**Lipid species in mitochondria-enriched fractions of human vastus lateralis muscle across a high-intensity interval training programme**

Healthy young men gave resting biopsies of the vastus lateralis (thigh) muscle before and after each of three phases of high-intensity interval cycling training of normal, high and reduced volume. Mitochondria were enriched from the frozen muscle by differential centrifugation, and lipids were extracted and measured by targeted LC-MS/MS against internal standards. This ranking pools all four time points. Cardiolipins, the signature lipid of the inner mitochondrial membrane, were quantified on a separate instrument and are not part of this list.

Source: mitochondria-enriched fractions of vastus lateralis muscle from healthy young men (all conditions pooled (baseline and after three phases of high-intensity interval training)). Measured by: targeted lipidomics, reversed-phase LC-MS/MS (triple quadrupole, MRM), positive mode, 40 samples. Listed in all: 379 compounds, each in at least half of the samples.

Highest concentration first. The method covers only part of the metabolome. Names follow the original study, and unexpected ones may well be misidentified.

molecule	seen_in
PC 16:0_18:2	40/40
TG 54:3	40/40
TG 50:1	40/40
TG 52:2	40/40
TG 52:1	40/40
TG 50:2	40/40
PE 18:0_20:4	40/40
TG 54:2	40/40
TG 52:3	40/40
PC 18:0_18:2	40/40
PC 16:0_18:1	40/40
PC P-16:0/18:2	40/40
Cholesterol	40/40
TG 54:4	40/40
PE P-16:0/18:2	40/40
TG 50:3	40/40
PE P-16:0/20:4	40/40
TG 52:4	40/40
PC 16:0_20:4	40/40
PI 18:0_20:4	40/40
TG 48:1	40/40
DG 18:1_18:1	40/40
TG 48:2	40/40
PI 18:0_20:3	40/40
PE P-18:0/20:4	40/40
PE 18:0_18:2	40/40
Ubiquinone	40/40
FA 20:4	31/40
PE P-18:0/18:2	40/40
FA 16:0	37/40
TG 54:5	40/40
PE P-18:1/20:4	40/40
TG 54:1	40/40
TG 48:0	40/40
TG 50:0	40/40
PE P-16:0/22:5	40/40
FA 18:0	30/40
PC P-16:0/20:4	40/40
PE P-18:1/18:2	40/40
FA 18:2	33/40
TG 53:2	40/40
PE 18:0_22:6	40/40
TG O-50:1	40/40
LPC 18:2	40/40
PC O-34:2	40/40
PE 38:5	40/40
PC 18:1_18:1	40/40
FA 18:1	39/40
PC P-38:5	40/40
PC 32:1	40/40
TG 51:2	40/40
TG O-52:2	40/40
DG 16:0_18:1	40/40
PI 34:0	40/40
TG 54:6	40/40
TG 48:3	40/40
TG 56:7	40/40
PE P-16:0/20:3	40/40
PC 32:2	40/40
TG 50:4	40/40
PC 38:5	40/40
PC 35:2	40/40
LPC 16:0	40/40
PE 36:3	40/40
TG 56:6	40/40
PC 18:0_18:1	40/40
PG 34:1	40/40
PC P-16:0/18:1	40/40
TG 51:1	40/40
TG 52:5	40/40
PE 18:0_22:5	40/40
PC P-36:3	40/40
PC O-36:3	40/40
SM 18:1;O2/16:0	40/40
DG 18:0_18:1	40/40
PC O-16:0/20:4	40/40
PC 18:0_20:4	40/40
PI 36:2	40/40
DG 18:1_18:2	40/40
PC P-18:0/18:2	40/40
PE P-18:0/22:5	40/40
PE P-18:1/22:5	40/40
PC P-16:0/18:3	40/40
PS 40:6	40/40
PC 16:0_16:0	40/40
TG O-52:1	40/40
SM 18:1;O2/18:0 or SM 16:1;O2/20:0	40/40
PE P-16:0/22:6	40/40
DG 18:0_20:4	40/40
PE P-16:0/22:4	40/40
LPE 18:0	40/40
PC 33:2	40/40
PS 38:3	40/40
PC 18:2_18:2	40/40
DG 18:0_18:2	40/40
PC O-35:2	40/40
LPI 20:4	40/40
PE P-16:0/20:5	40/40
PC 16:0_22:6	40/40
PE P-17:0/20:4	40/40
LPC 18:1	40/40
PS 40:5	40/40
LPC P-16:0	40/40
PC P-16:0/20:5	40/40
PS 36:2	40/40
TG 49:1	40/40
PE P-18:0/20:3	40/40
PI 18:0_22:5	40/40
PC 16:0_20:5	40/40
PE P-18:0/22:6	40/40
SM 18:1;O2/24:0	40/40
PS 38:4	40/40
PE P-18:0/20:5	40/40
TG O-50:2	40/40
PE 16:0_18:2	40/40
PE P-18:1/20:3	40/40
DG 16:0_18:2	40/40
SM 18:1;O2/24:1	40/40
TG 54:7	40/40
PE P-16:0/18:1	40/40
PE 16:0_20:4	40/40
PE 18:0_20:3	40/40
PE P-18:1/20:5	40/40
Cer 18:1;O2/24:0	40/40
TG 56:8	40/40
LPC 18:0	40/40
TG 58:8	40/40
TG 54:0	40/40
LPE 20:4	40/40
PC P-16:0/22:6	40/40
PE P-18:1/22:6	40/40
PS 36:1	40/40
PC 35:1	40/40
SM 40:1;O2	40/40
TG O-54:3	40/40
TG 51:0	40/40
PE 16:0_18:1	40/40
TG O-54:4	40/40
PC 18:0_20:3	40/40
PE 18:0_22:4	40/40
PC 38:4	40/40
PC 14:0_16:0	40/40
PE P-18:1/18:1	40/40
PC 33:1	40/40
PC P-35:2	40/40
PC 18:0_22:5 or PC 20:1_20:4	40/40
PC O-34:1	40/40
PG 36:2	40/40
PE 18:0_18:1	40/40
PE 18:1_18:1	40/40
LPE 18:2	40/40
PE O-16:0/20:4	40/40
PC P-17:0/20:4	40/40
PC O-36:5	40/40
PC P-18:0/20:4	40/40
PC O-36:2	40/40
CE 18:2	33/40
PE 16:0_22:6	40/40
PE P-18:0/22:4	40/40
PC 38:6	40/40
PC P-18:1/18:1	40/40
PE 18:1_22:6	40/40
Cer 18:1;O2/24:1	40/40
PC O-38:5	40/40
LPC 20:4	40/40
TG 58:9	40/40
PC 35:3	40/40
PE O-38:5	40/40
PC 18:1_20:3	40/40
PC P-16:0/16:0	40/40
PE P-18:1/22:4	40/40
PC O-35:4	39/40
LPE P-16:0	39/40
PC O-16:0/22:6	40/40
SM 18:2;O2/18:0	40/40
PI 18:0_18:1	40/40
PC 31:0	40/40
TG O-52:0	40/40
PC 16:0_18:0	40/40
PE 37:4	40/40
PE P-18:0/18:1	40/40
TG O-54:2	40/40
SM 41:1;O2	40/40
Cer 18:1;O2/22:0	40/40
PC 14:0_20:4	40/40
PI 34:1	40/40
DG 16:1_18:1	39/40
PI 18:0_22:6	40/40
PC O-40:7	40/40
SM 35:1;O2	40/40
PC 18:1_22:6	40/40
SM 18:0;O2/16:0	40/40
SM 18:2;O2/20:0	40/40
SM 18:2;O2/24:0	40/40
PE P-16:0/18:3	40/40
LPE 18:1	40/40
PI 38:5	40/40
TG 56:9	40/40
LPE P-18:0	38/40
PI 18:0_20:2	40/40
DG 16:0_16:0	36/40
TG O-50:3	40/40
PC P-16:0/16:1	40/40
PC 18:0_22:6	40/40
Cer 18:1;O2/18:0	40/40
PE P-18:1/18:3	40/40
LPC P-18:1	40/40
Cer 18:1;O2/23:0	40/40
PC 17:0_20:4	40/40
PC P-18:0/22:5	40/40
PG 36:1	40/40
PE P-17:0/22:6	40/40
DG 18:2_18:2	38/40
PC 18:0_22:4	40/40
LPI 18:2	28/40
LPI 18:0	28/40
SM 18:1;O2/14:0 or SM 16:1;O2/16:0	40/40
SM 17:1;O2/16:0	40/40
PE 17:0_18:2	40/40
PC O-18:0/22:6	40/40
LPE P-18:1	30/40
SM 18:2;O2/16:0	40/40
PC P-18:1/22:6	40/40
PC 16:1_20:4	40/40
PC O-18:0/20:4	40/40
PE O-18:0/20:4	40/40
LPE 22:6	38/40
PC O-16:0/16:0	40/40
LPC 20:3	40/40
LPC 14:0	40/40
SM 18:2;O2/22:0	40/40
SM 38:3;O2	39/40
CE 18:1	25/40
PC 33:0	40/40
PC 15:0_20:4	40/40
PI 18:0_22:4	40/40
LPC 16:1	40/40
LPC O-16:0	40/40
SM 38:1;O2	40/40
LPC 22:5	40/40
PC 38:2	40/40
PE 16:0_16:1	40/40
PI 36:3	39/40
TG 58:10	40/40
PE P-18:0/18:3	40/40
PC 15-MHDA_20:4	40/40
PI 16:0_16:0	37/40
PC 40:8	40/40
PE P-20:1/20:4	40/40
PC O-34:4	40/40
PE P-15:0/20:4	40/40
LPC 17:0	40/40
Cer 18:2;O2/24:0	40/40
PC 28:0	40/40
LPC 18:3	40/40
PE 20:0_20:4	40/40
PC P-18:0/22:6	40/40
SM 18:2;O2/23:0	40/40
PC P-15:0/20:4	40/40
LPC P-18:0	40/40
LPC O-17:0	40/40
PE O-16:0/22:6	40/40
SM 17:1;O2/24:1	40/40
DG 18:1_20:4	28/40
LPC O-18:1	40/40
PA 34:1	40/40
PE 16:0_20:5	40/40
Cer 18:2;O2/24:1	40/40
SM 37:1;O2	40/40
PE O-16:0/18:2	40/40
PE 16:0_18:3	40/40
PE O-18:1/18:2	40/40
Cer 18:2;O2/22:0	40/40
LPC 22:6	40/40
Cer 18:1;O2/16:0	40/40
SM 40:3;O2	40/40
Hex2Cer 18:1;O2/24:0	40/40
LPE 16:0	35/40
PE O-16:0/22:4	40/40
PE P-20:0/20:4	39/40
PC 18:0_22:5	40/40
PE O-18:0/22:6	40/40
LPC 20:5	40/40
GM3 18:1;O2/18:0	33/40
SM 43:1;O2	40/40
PC 39:5	40/40
Cer 18:2;O2/18:0	40/40
CAR 16:0	40/40
PC O-18:0/18:1	40/40
DG 14:0_16:0	27/40
LPC 15:0	40/40
PC P-16:0/14:0	40/40
DG 14:0_18:2	26/40
SM 16:1;O2/24:1	40/40
PE O-18:0/22:5	40/40
PC 14:0_22:6	40/40
SM 43:2;O2	40/40
SM 39:1;O2	40/40
Cer 18:2;O2/23:0	40/40
Sphingosine	40/40
PE P-19:0/20:4	38/40
SM 44:1;O2	40/40
PE 15-MHDA_18:2	40/40
LPC 22:4	39/40
SM 44:2;O2	40/40
PC 16:1_22:6	40/40
PC 18:2_20:5	40/40
SM 37:2;O2	40/40
PC 34:5	40/40
PC O-40:5	40/40
CAR 18:0	40/40
SM 16:1;O2/19:0	40/40
PC O-32:2	40/40
PC 40:7	40/40
CAR 18:1	40/40
PS 38:5	28/40
LPC 15-MHDA	40/40
Cer 17:1;O2/24:0	40/40
PC 36:6	40/40
PE O-34:1	33/40
Cer 16:1;O2/18:0	38/40
PE P-20:0/18:2	33/40
PC 17:0_22:6	40/40
PE O-36:5	34/40
PC 34:2;O	40/40
SM 35:2;O2	40/40
LPC O-18:0	32/40
Cer 18:1;O2/20:0	40/40
PC 15-MHDA_22:6	40/40
PE O-18:1/22:6	34/40
SM 41:0;O2	40/40
PC 20:0_20:4	40/40
PI 16:0_20:4	32/40
PC O-16:0/18:0	40/40
Cer 17:1;O2/24:1	40/40
PE 16:1_18:2	33/40
LPC 17:1	27/40
PA 36:2	23/40
SM 18:0;O2/22:0	40/40
SM 44:3;O2	40/40
SM 19:1;O2/24:1	40/40
CAR 14:0	40/40
PE P-15:0/22:6	30/40
PE 16:0_16:0	31/40
Cer 16:1;O2/24:0	36/40
PC O-32:1	40/40
SM 18:2;O2/14:0	40/40
PC 15:0_22:6	39/40
PC 38:7	40/40
SM 18:2;O2/18:1	40/40
CAR 14:1	40/40
CAR 16:1	40/40
PC 35:5	39/40
SM 18:2;O2/17:0	40/40
LPC 20:2	26/40
PC P-20:0/20:4	40/40
CAR 18:2	39/40
Cer 18:1;O2/26:0	28/40
Cer 16:1;O2/24:1	34/40
LPC 20:1	26/40
CAR 17:0	40/40
SM 18:0;O2/14:0	40/40
Cer 19:1;O2/24:0	31/40
CAR 18:1;OH	38/40
CAR 12:0	40/40
PE 16:1_20:4	22/40
SM 17:1;O2/14:0	40/40
Cer 17:1;O2/22:0	27/40
CAR 16:0;OH	36/40
PE O-16:0/20:3	21/40
CAR 14:0;OH	36/40
Cer 18:1;O/24:0	24/40
Cer 17:1;O2/18:0	23/40
PC O-36:0	29/40
CAR 18:0;OH	37/40
CAR 14:2	37/40
CAR 10:0	29/40
CAR 12:1	27/40
CAR 24:0	24/40

Palmitoyl-linoleoyl phosphatidylcholine leads, and many of the other top species are triglycerides, probably reflecting intramuscular lipid droplets that co-sediment with muscle mitochondria in this crude enrichment. Arachidonate-containing phosphatidylethanolamines and ethanolamine plasmalogens rank high, as expected for muscle membranes. Ubiquinone, the respiratory-chain electron carrier, ranks among the more abundant species, while acylcarnitines are at the bottom of the list. The 40 replicates are repeated biopsies from 10 men, each sampled at four time points.